Srsf11 – Serine and arginine rich splicing factor 11, Rattus norvegicus

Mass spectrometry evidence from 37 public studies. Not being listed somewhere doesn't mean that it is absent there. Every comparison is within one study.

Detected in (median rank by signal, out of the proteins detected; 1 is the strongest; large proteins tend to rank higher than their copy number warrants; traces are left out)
* atrial cardiomyocytes: no. 980 of 4400 (1 study)
* submandibular gland: no. 1100 of 4700 (1 study)
* cultured neuronal cells: no. 1300 of 6300 (1 study)
* INS-1E cells: no. 1800 of 10000 (1 study)
* bone marrow mesenchymal stromal cells: no. 1700 of 7300 (1 study)
* testis: no. 1500 of 5600 (1 study)
* astrocytes: no. 1300 of 3700 (1 study)
* R28 cells: no. 1400 of 4200 (1 study)
* INS-1 cells: no. 1600 of 5000 (1 study)
* lung: no. 2000 of 7600 (2 studies, 2000 to 2100)
* NR8383 cells: no. 1900 of 6000 (1 study)
* cortical neurons: no. 1600 of 3300 (2 studies, 1100 to 2000)
* thymus: no. 1800 of 3800 (1 study)
* heart primordium: no. 2500 of 7200 (1 study)
* RCS cells: no. 1700 of 3400 (1 study)
* kidney: no. 2600 of 7300 (3 studies, 2600 to 4700)
* cardiomyocytes: no. 1900 of 3500 (2 studies, 1800 to 2000)
* Sertoli cells: no. 2100 of 4400 (1 study)
* cardiac fibroblasts: no. 1700 of 2800 (1 study)
* primitive heart tube: no. 2800 of 7100 (1 study)
* cerebellum molecular layer: no. 2500 of 5100 (1 study)
* spermatocytes: no. 2300 of 4300 (1 study)
* PC12 cells: no. 2200 of 3700 (2 studies, 2200 to 2300)
* prostate: no. 2300 of 3900 (1 study)
* spermatids: no. 2400 of 4200 (1 study)
* liver: no. 2700 of 5300 (2 studies, 2300 to 3200)
* hippocampus: no. 3600 of 8000 (3 studies, 2400 to 3700)
* right atrium: no. 3100 of 5700 (1 study)
* neurointermediate lobe of pituitary: no. 3500 of 7400 (2 studies, 3200 to 3800)
* left atrium: no. 3100 of 5600 (1 study)
* cerebellar white matter: no. 3000 of 4900 (1 study)
* left ventricle: no. 3500 of 5400 (1 study)
* heart: no. 3900 of 6500 (2 studies, 3600 to 4200)
* frontal cortex: no. 3400 of 4800 (1 study)
* right ventricle: no. 3600 of 5300 (1 study)
* glomerulus: no. 4200 of 6200 (1 study)

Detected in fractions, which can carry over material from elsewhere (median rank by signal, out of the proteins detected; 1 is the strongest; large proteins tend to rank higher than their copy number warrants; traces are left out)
* INS-1E cells, nucleus: no. 550 of 9300 (1 study)
* INS-1E cells, membranes: no. 890 of 9300 (1 study)

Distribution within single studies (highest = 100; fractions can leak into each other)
* testis 100, lung 60, kidney 45, skeletal muscle 23
* fractions of INS-1E cells: nucleus 100, membranes 36, whole 16, cytoplasm 1

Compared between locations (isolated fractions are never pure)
* cytoplasm vs total lysate — Rattus norvegicus INS-1E cells — 21× lower (n=3)
* membrane fraction vs total lysate — Rattus norvegicus INS-1E cells — 1.8× higher (n=3)
* nucleus vs total lysate — Rattus norvegicus INS-1E cells — 5.9× higher (n=3)
* right atrium vs right ventricle — heart tissue of rats — 1.7× higher (n=3)
* leg muscle vs kidney — Rattus norvegicus — 1.7× lower (n=4)
* testis vs kidney — Rattus norvegicus — 2.3× higher (n=4)

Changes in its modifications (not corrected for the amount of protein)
* S394 phosphorylation (A0A0G2QC38): hyperosmotic stress vs untreated — differentiated rat L6 myotubes — 10× lower (n=3)
* S396 and/or S398 phosphorylation (A0A0G2QC38): hyperosmotic stress vs untreated — differentiated rat L6 myotubes — 9.7× lower (n=3)
* S440 phosphorylation (A0A0G2QC38): hyperosmotic stress vs untreated — differentiated rat L6 myotubes — 2.5× lower (n=3)
* S462 phosphorylation (A0A0G2QC38): myocardial hypertrophy and fibrosis model vs control — rat cardiac cells in an in vitro model of myocardial hypertrophy and fibrosis — 1.6× lower (n=3)
* S477 phosphorylation (A0A0G2QC38): hyperosmotic stress vs untreated — differentiated rat L6 myotubes — 1.8× lower (n=3)